**50S ribosomal protein L7Ae, putative (Tc00.1047053507053.10), Trypanosoma cruzi**

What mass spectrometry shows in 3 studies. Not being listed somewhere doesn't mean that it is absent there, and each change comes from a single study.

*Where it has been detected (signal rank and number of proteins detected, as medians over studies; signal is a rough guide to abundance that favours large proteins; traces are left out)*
  epimastigotes; #610 of 7500 (1 study)
  amastigotes; #870 of 4700 (1 study)
  trypomastigotes; #930 of 3400 (1 study)
  cultured cells; #730 of 1900 (1 study)
  cultured cells; #1300 of 1900 (1 study)

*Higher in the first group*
  metacyclic trypomastigotes vs epimastigotes, in Trypanosoma cruzi Sylvio X10 metacyclic trypomastigotes purified from culture vs Trypanosoma cruzi Sylvio X10 epimastigotes from axenic culture: 1.8× (n=4)
  amastigotes vs epimastigotes, in Trypanosoma cruzi Sylvio X10 amastigotes purified from infected H9-C2 cardiomyocyte cultures vs Trypanosoma cruzi Sylvio X10 epimastigotes from axenic culture: 2.9× (n=4)
  cell-derived trypomastigotes vs epimastigotes, in Trypanosoma cruzi Sylvio X10 cell culture-derived trypomastigotes from infected H9-C2 cardiomyocyte cultures vs Trypanosoma cruzi Sylvio X10 epimastigotes from axenic culture: 1.8× (n=4)